PE 18:2_22:2

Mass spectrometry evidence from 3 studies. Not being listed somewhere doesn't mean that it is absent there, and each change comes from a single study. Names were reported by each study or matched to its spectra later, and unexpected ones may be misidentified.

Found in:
* MCF-7 cells (Homo sapiens): 1 study
* blood serum (Mus musculus): 1 study
* CD8+ T cells (Mus musculus): 1 study